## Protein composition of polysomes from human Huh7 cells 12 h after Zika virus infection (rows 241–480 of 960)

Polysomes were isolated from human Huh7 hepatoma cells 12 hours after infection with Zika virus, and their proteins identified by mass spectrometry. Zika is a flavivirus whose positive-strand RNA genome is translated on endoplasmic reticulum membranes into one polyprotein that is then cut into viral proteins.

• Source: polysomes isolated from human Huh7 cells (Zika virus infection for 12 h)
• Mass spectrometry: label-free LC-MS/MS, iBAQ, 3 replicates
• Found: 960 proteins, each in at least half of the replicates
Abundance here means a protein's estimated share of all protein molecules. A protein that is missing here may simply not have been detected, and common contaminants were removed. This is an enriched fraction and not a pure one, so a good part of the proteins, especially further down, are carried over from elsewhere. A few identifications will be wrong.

• Starch-binding domain-containing protein 1 (STBD1) [130 ppm]
• Zinc finger CCHC domain-containing protein 3 (ZCCHC3) [120 ppm]
• Ribosome production factor 2 homolog (RPF2) [120 ppm]
• Ubiquitin carboxyl-terminal hydrolase 10 (USP10) [120 ppm]
• RNA-binding protein with serine-rich domain 1 (RNPS1) [120 ppm]
• Nicotinamide/nicotinic acid mononucleotide adenylyltransferase 1 (NMNAT1) [120 ppm]
• Non-selective voltage-gated ion channel VDAC1 (VDAC1) [120 ppm]
• HIG1 domain family member 1A, mitochondrial (HIGD1A/CLEC11A) [110 ppm]
• DNA replication licensing factor MCM2 (MCM2) [110 ppm]
• Serine/arginine-rich splicing factor 11 (SRSF11) [110 ppm]
• Endothelial differentiation-related factor 1 (EDF1) [110 ppm]
• RNA-binding protein 4 (RBM4/RBM4B) [110 ppm]
• Fibronectin (FN1) [110 ppm]
• Cytochrome b5 type B (CYB5B) [110 ppm]
• Splicing factor U2AF 65 kDa subunit (U2AF2) [110 ppm]
• Kinectin (KTN1) [110 ppm]
• Gamma-aminobutyric acid receptor subunit alpha-1 (GABRA1/DARS1) [110 ppm]
• Sarcoplasmic/endoplasmic reticulum calcium ATPase 2 (ATP2A2) [110 ppm]
• EBP cholestenol delta-isomerase (EBP) [110 ppm]
• Poly(U)-binding-splicing factor PUF60 (PUF60) [110 ppm]
• Cytoskeleton-associated protein 4 (CKAP4) [100 ppm]
• Periodic tryptophan protein 1 homolog (PWP1) [100 ppm]
• H/ACA ribonucleoprotein complex subunit 1 (GAR1) [100 ppm]
• Serpin H1 (SERPINH1) [100 ppm]
• Guanine nucleotide-binding protein-like 3 (GNL3) [99 ppm]
• Serine/threonine-protein phosphatase PP1-alpha catalytic subunit (PPP1CA) [98 ppm]
• NHP2-like protein 1 (SNU13) [98 ppm]
• RecQ-like DNA helicase BLM (BLM/RARS1) [98 ppm]
• Heat shock 70 kDa protein 1B (HSPA1B/HSPA1A) [97 ppm]
• Heterogeneous nuclear ribonucleoprotein K (HNRNPK) [96 ppm]
• Eukaryotic translation elongation factor 1 epsilon-1 (EEF1E1) [95 ppm]
• Casein kinase II subunit beta (CSNK2B) [94 ppm]
• Myb-binding protein 1A (MYBBP1A) [94 ppm]
• ATP-dependent RNA helicase DHX30 (DHX30) [93 ppm]
• Non-selective voltage-gated ion channel VDAC3 (VDAC3) [93 ppm]
• Eukaryotic translation initiation factor 3 subunit D (EIF3D) [92 ppm]
• Coiled-coil domain-containing protein 86 (CCDC86) [92 ppm]
• Y-box-binding protein 3 (YBX3) [90 ppm]
• Nucleolar protein 16 (NOP16) [89 ppm]
• G patch domain-containing protein 4 (GPATCH4) [87 ppm]
• H/ACA ribonucleoprotein complex subunit 3 (NOP10) [87 ppm]
• FACT complex subunit SPT16 (SUPT16H) [87 ppm]
• Erlin-2 (ERLIN2) [86 ppm]
• Heterogeneous nuclear ribonucleoprotein A3 (HNRNPA3) [85 ppm]
• Eukaryotic translation initiation factor 3 subunit G (EIF3G) [85 ppm]
• Eukaryotic initiation factor 4A-I (EIF4A1) [84 ppm]
• ATP synthase F(0) complex subunit f, mitochondrial (ATP5MF) [82 ppm]
• ATP-dependent RNA helicase DDX54 (DDX54) [82 ppm]
• ATP-binding cassette sub-family D member 3 (ABCD3) [81 ppm]
• La-related protein 4 (LARP4) [80 ppm]
• Importin subunit alpha-1 (KPNA2) [80 ppm]
• Ubiquitin carboxyl-terminal hydrolase 39 (USP39) [78 ppm]
• Very-long-chain enoyl-CoA reductase (TECR) [78 ppm]
• Pyruvate kinase PKM (PKM) [77 ppm]
• Annexin A2 (ANXA2/ANXA2P2) [77 ppm]
• Histone H2B type 2-E (H2BC21/H2BC3/H2BC17/…) [77 ppm]
• Nucleolar and coiled-body phosphoprotein 1 (NOLC1) [77 ppm]
• U1 small nuclear ribonucleoprotein A (SNRPA) [74 ppm]
• Remodeling and spacing factor 1 (RSF1) [74 ppm]
• Flotillin-1 (FLOT1) [73 ppm]
• U5 small nuclear ribonucleoprotein 200 kDa helicase (SNRNP200) [73 ppm]
• Calcyclin-binding protein (CACYBP) [71 ppm]
• Eukaryotic translation initiation factor 3 subunit C (EIF3C/EIF3CL) [70 ppm]
• Eukaryotic translation initiation factor 3 subunit B (EIF3B) [70 ppm]
• Tubulin monoglutamylase TTLL4 (TTLL4) [70 ppm]
• Poly(rC)-binding protein 2 (PCBP2) [69 ppm]
• Mitogen-activated protein kinase 14 (MAPK14) [69 ppm]
• Chromatin target of PRMT1 protein (CHTOP) [69 ppm]
• Electrogenic aspartate/glutamate antiporter SLC25A13, mitochondrial (SLC25A13) [69 ppm]
• Interferon-inducible double-stranded RNA-dependent protein kinase activator A (PRKRA) [69 ppm]
• Eukaryotic translation initiation factor 3 subunit I (EIF3I) [69 ppm]
• Sequestosome-1 (SQSTM1) [69 ppm]
• Villin-1 (VIL1) [68 ppm]
• Surfeit locus protein 4 (SURF4) [68 ppm]
• Acyl-CoA 6-desaturase (FADS2) [67 ppm]
• Heterogeneous nuclear ribonucleoproteins A2/B1 (HNRNPA2B1) [67 ppm]
• Histone H1.10 (H1-10) [67 ppm]
• Transformer-2 protein homolog beta (TRA2B) [66 ppm]
• Poly(rC)-binding protein 1 (PCBP1) [66 ppm]
• 7-dehydrocholesterol reductase (DHCR7) [66 ppm]
• Peptidyl-prolyl cis-trans isomerase FKBP11 (FKBP11) [65 ppm]
• Transcriptional repressor CTCF (CTCF) [65 ppm]
• Nucleolar protein 6 (NOL6) [65 ppm]
• Eukaryotic translation initiation factor 3 subunit F (EIF3F) [64 ppm]
• RNA-binding protein 28 (RBM28) [64 ppm]
• Myosin-9 (MYH9) [64 ppm]
• Probable ATP-dependent RNA helicase DDX23 (DDX23) [63 ppm]
• Biliverdin reductase A (BLVRA) [62 ppm]
• ADP-ribosylation factor-like protein 6-interacting protein 4 (ARL6IP4) [62 ppm]
• Keratin, type I cytoskeletal 19 (KRT19) [62 ppm]
• Heterogeneous nuclear ribonucleoprotein U-like protein 1 (HNRNPUL1) [62 ppm]
• mRNA turnover protein 4 homolog (MRTO4) [62 ppm]
• T-complex protein 1 subunit beta (CCT2) [61 ppm]
• Cell division cycle 5-like protein (CDC5L) [60 ppm]
• Ras-related protein Rab-1B (RAB1B) [59 ppm]
• Flotillin-2 (FLOT2) [58 ppm]
• Non-selective voltage-gated ion channel VDAC2 (VDAC2) [58 ppm]
• S-formylglutathione hydrolase (ESD) [57 ppm]
• Delta(24)-sterol reductase (DHCR24) [57 ppm]
• Translocon-associated protein subunit delta (SSR4) [57 ppm]
• Eukaryotic translation initiation factor 3 subunit E (EIF3E) [57 ppm]
• Spliceosome RNA helicase DDX39B (DDX39B) [57 ppm]
• Delta(14)-sterol reductase LBR (LBR) [56 ppm]
• Lupus La protein (SSB) [55 ppm]
• Eukaryotic translation initiation factor 3 subunit M (EIF3M) [55 ppm]
• 116 kDa U5 small nuclear ribonucleoprotein component (EFTUD2) [55 ppm]
• Actin beta (ACTB) [55 ppm]
• Suppressor of SWI4 1 homolog (PPAN) [54 ppm]
• APOBEC1 complementation factor (A1CF) [54 ppm]
• Multiple myeloma tumor-associated protein 2 (MMTAG2) [53 ppm]
• Pre-mRNA-processing-splicing factor 8 (PRPF8) [53 ppm]
• GTP-binding protein 4 (GTPBP4) [53 ppm]
• Heat shock protein HSP 90-alpha (HSP90AA1) [53 ppm]
• U5 small nuclear ribonucleoprotein 40 kDa protein (SNRNP40) [52 ppm]
• ATP-dependent RNA helicase DHX29 (DHX29) [52 ppm]
• Serine/arginine repetitive matrix protein 1 (SRRM1) [52 ppm]
• CD2 antigen cytoplasmic tail-binding protein 2 (CD2BP2) [52 ppm]
• Eukaryotic translation initiation factor 5A-1 (EIF5A/EIF5AL1) [51 ppm]
• Integrin alpha-6 (ITGA6/SFPQ) [51 ppm]
• DNA-directed RNA polymerase I subunit RPA34 (POLR1G) [51 ppm]
• Insulin-like growth factor 2 mRNA-binding protein 2 (IGF2BP2) [50 ppm]
• Exosome complex component RRP43 (EXOSC8) [50 ppm]
• Unconventional myosin-Ic (MYO1C) [49 ppm]
• Exosome complex component MTR3 (EXOSC6) [49 ppm]
• Protein transport protein Sec61 subunit alpha isoform 1 (SEC61A1) [49 ppm]
• Heparan sulfate 2-O-sulfotransferase 1 (HS2ST1) [49 ppm]
• Calnexin (CANX) [49 ppm]
• Pinin (PNN) [48 ppm]
• Metal cation symporter ZIP14 (SLC39A14) [48 ppm]
• Catenin delta-1 (CTNND1) [48 ppm]
• pre-rRNA 2'-O-ribose RNA methyltransferase FTSJ3 (FTSJ3) [48 ppm]
• Zinc finger RNA-binding protein (ZFR) [47 ppm]
• DNA repair nuclease/redox regulator APEX1 (APEX1) [47 ppm]
• Alpha-crystallin B chain (CRYAB) [47 ppm]
• DNA topoisomerase 2-beta (TOP2B) [46 ppm, found in 2 of 3]
• Heat shock protein beta-1 (HSPB1) [46 ppm]
• Aldehyde dehydrogenase 1A1 (ALDH1A1) [46 ppm]
• Apoptotic chromatin condensation inducer in the nucleus (ACIN1) [45 ppm]
• Eukaryotic translation initiation factor 3 subunit A (EIF3A) [45 ppm]
• Mitochondrial dicarboxylate carrier (B4DLN1) [45 ppm]
• Voltage-gated monoatomic cation channel TMEM109 (TMEM109) [45 ppm]
• DNA replication licensing factor MCM7 (MCM7) [45 ppm]
• T-complex protein 1 subunit zeta (CCT6A) [44 ppm]
• Receptor expression-enhancing protein 6 (REEP6/PGAM5) [44 ppm]
• THO complex subunit 6 (THOC6) [44 ppm]
• Lamina-associated polypeptide 2, isoforms beta/gamma (TMPO) [43 ppm]
• FMR1-interacting protein NUFIP2 (NUFIP2) [43 ppm]
• Spermatid perinuclear RNA-binding protein (STRBP) [43 ppm]
• Pleiotropic regulator 1 (PLRG1) [43 ppm]
• Heat shock protein HSP 90-beta (HSP90AB1) [43 ppm]
• Exosome complex component RRP40 (EXOSC3) [42 ppm]
• tRNA (adenine(58)-N(1))-methyltransferase catalytic subunit TRMT61A (TRMT61A) [42 ppm]
• Histone-binding protein RBBP4 (RBBP4) [42 ppm]
• Probable ATP-dependent RNA helicase DDX52 (DDX52) [42 ppm]
• Myosin regulatory light chain 12A (MYL12A/MYL12B/MYL9) [41 ppm]
• Delta-1-pyrroline-5-carboxylate synthase (ALDH18A1) [40 ppm]
• Transmembrane protein 33 (TMEM33) [40 ppm]
• Treacle protein (TCOF1) [40 ppm]
• Histone H2A type 1-C (H2AC6/H2AC25/H2AC4) [40 ppm]
• Nucleosome assembly protein 1-like 1 (NAP1L1) [40 ppm]
• RNA-binding protein FXR2 (FXR2) [40 ppm]
• Zinc finger CCHC domain-containing protein 17 (ZCCHC17) [39 ppm]
• RNA-binding protein Raly (RALY) [39 ppm]
• tRNA (adenine(58)-N(1))-methyltransferase non-catalytic subunit TRM6 (TRMT6) [38 ppm]
• Protein RRP5 homolog (PDCD11) [38 ppm]
• General vesicular transport factor p115 (USO1) [38 ppm, found in 2 of 3]
• Leucine-rich repeat-containing protein 47 (LRRC47) [38 ppm]
• T-cell surface glycoprotein CD3 delta chain (CD3D) [37 ppm]
• Nestin (NES) [37 ppm]
• Elongation factor 1-beta (EEF1B2) [37 ppm]
• Eukaryotic translation initiation factor 2 subunit 3 (EIF2S3/EIF2S3B) [37 ppm]
• Double-stranded RNA-binding protein Staufen homolog 2 (STAU2) [37 ppm]
• 5'-3' exoribonuclease 2 (XRN2) [36 ppm]
• Double-stranded RNA-specific adenosine deaminase (ADAR) [35 ppm]
• Protein mago nashi homolog (MAGOH/MAGOHB) [35 ppm]
• Neuroguidin (NGDN) [35 ppm]
• Coronin-1C (CORO1C) [35 ppm]
• Fructose-bisphosphate aldolase A (ALDOA) [34 ppm]
• Cell cycle checkpoint control protein RAD9B (RAD9B) [34 ppm, found in 2 of 3]
• Peroxisomal multifunctional enzyme type 2 (HSD17B4) [34 ppm]
• Kelch-like protein 9 (KLHL9/LARS1) [34 ppm]
• ATP-dependent RNA helicase DHX15 (DHX15) [33 ppm]
• RNA cytidine acetyltransferase (NAT10) [33 ppm]
• mRNA export factor RAE1 (RAE1) [33 ppm]
• Eukaryotic translation initiation factor 3 subunit L (EIF3L) [33 ppm]
• Actin-like protein 6A (ACTL6A) [33 ppm]
• RNA-binding protein 8A (RBM8A) [32 ppm]
• ATPase family AAA domain-containing protein 3B (ATAD3B) [32 ppm]
• ATP-dependent RNA helicase DDX3X (DDX3X/DDX3Y) [32 ppm]
• Exosome complex component RRP42 (EXOSC7) [32 ppm]
• SRSF protein kinase 1 (SRPK1) [32 ppm]
• 14-3-3 protein zeta/delta (YWHAZ) [32 ppm]
• Ribonuclease inhibitor (RNH1) [32 ppm]
• Partner of Y14 and mago (PYM1) [32 ppm]
• RuvB-like 1 (RUVBL1) [31 ppm]
• rRNA-processing protein UTP23 homolog (UTP23) [31 ppm]
• Ferritin light chain (FTL) [31 ppm]
• Exosome complex component 10 (EXOSC10) [30 ppm]
• Prolyl 4-hydroxylase subunit alpha-1 (P4HA1) [30 ppm]
• Methylsterol monooxygenase 1 (MSMO1) [30 ppm]
• Ribosomal RNA-processing protein 8 (RRP8) [30 ppm]
• Ras-related protein Rab-6A (RAB6A/RAB6B) [30 ppm]
• Heat shock 70 kDa protein 6 (HSPA6/HSPA7) [29 ppm]
• U1 small nuclear ribonucleoprotein C (SNRPC) [29 ppm]
• Small nuclear ribonucleoprotein F (SNRPF) [29 ppm]
• Matrin-3 (MATR3) [28 ppm]
• Pre-mRNA-processing factor 6 (PRPF6) [28 ppm]
• E3 ubiquitin-protein ligase TRIM71 (TRIM71) [28 ppm]
• Elongation factor 2 (EEF2) [28 ppm]
• DnaJ homolog subfamily C member 9 (DNAJC9) [28 ppm]
• T-complex protein 1 subunit delta (CCT4) [28 ppm]
• Very long chain fatty acid elongase 1 (ELOVL1) [28 ppm]
• Eukaryotic initiation factor 4A-III (EIF4A3) [28 ppm]
• Reticulon-4 (RTN4) [28 ppm]
• Exosome complex component RRP4 (EXOSC2) [28 ppm]
• Fatty acid CoA ligase Acsl3 (ACSL3) [28 ppm]
• 14-3-3 protein epsilon (YWHAE) [27 ppm]
• Erlin-1 (ERLIN1) [27 ppm]
• RNA-binding protein FUS (FUS) [27 ppm]
• Actin gamma 1 (ACTG1) [27 ppm]
• Trefoil factor 3 (TFF3/KHDRBS1) [27 ppm]
• Spliceosome-associated protein CWC15 homolog (CWC15) [27 ppm]
• N-acylneuraminate cytidylyltransferase (CMAS) [26 ppm]
• Protein LSM12 (LSM12) [26 ppm]
• Sodium/potassium-transporting ATPase subunit alpha-1 (ATP1A1) [26 ppm]
• Transducin beta-like protein 2 (TBL2) [26 ppm]
• Thyroid hormone receptor-associated protein 3 (THRAP3) [26 ppm]
• 26S proteasome regulatory subunit 7 (PSMC2) [26 ppm]
• ATP-dependent RNA helicase DDX24 (DDX24) [26 ppm]
• Thioredoxin-related transmembrane protein 2 (TMX2) [26 ppm]
• Polypyrimidine tract-binding protein 1 (PTBP1) [25 ppm]
• Replication factor C subunit 4 (RFC4) [25 ppm]
• Serine/threonine-protein phosphatase PP1-gamma catalytic subunit (PPP1CC) [25 ppm]
• 26S proteasome non-ATPase regulatory subunit 1 (PSMD1) [25 ppm]
• Probable ATP-dependent RNA helicase DDX20 (DDX20) [25 ppm]
• BOS complex subunit NOMO2 (NOMO2/NOMO3) [25 ppm]
• Transcription factor BTF3 (BTF3) [25 ppm, found in 2 of 3]
• Zyxin (ZYX) [24 ppm, found in 2 of 3]
• RNA-binding protein 3 (RBM3) [24 ppm]
• Probable ATP-dependent RNA helicase DDX6 (DDX6) [24 ppm]